# ytzE Uncharacterized HTH-type transcriptional regulator YtzE in Bacillus subtilis

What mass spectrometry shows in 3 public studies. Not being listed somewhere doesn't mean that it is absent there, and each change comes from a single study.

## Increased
• 3% ethanol (60 min) vs untreated, in Bacillus subtilis PY79 wild-type cells: quantified only in WT ethanol (n=3)
• 3% ethanol (60 min) vs untreated, in stressosome deletion strain, in Bacillus subtilis PY79 cells with clean deletion of rsbRA-rsbS and all other stressosome components: quantified only in Deletion ethanol (n=3)
• 3% ethanol (60 min) vs untreated, in rsbRA/rsbS stop-codon strain, in Bacillus subtilis PY79 cells with stop codons in rsbRA and rsbS and deletion of other stressosome components: quantified only in Stop ethanol (n=3)
• 60 min at 54 °C vs before heat shock, wild type, in Bacillus subtilis cultures grown in LB medium at 37 °C: quantified only in WT 60 min (n=3)
• 30 min at 54 °C vs before heat shock, ymcA deletion, in Bacillus subtilis cultures grown in LB medium at 37 °C: 5.8× (n=3)
• 20 h vs 8 h of biofilm growth, in pellicle biofilm of Bacillus subtilis NCIB 3610: 2.2× (n=3)
• 32 h vs 8 h of biofilm growth, in pellicle biofilm of Bacillus subtilis NCIB 3610: 8.5× (n=3)

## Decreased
• ymcA deletion vs (p)ppGpp0 parent, late exponential phase, in Bacillus subtilis 168 cells grown in LB: quantified only in ppGpp0 late exp. (n=4)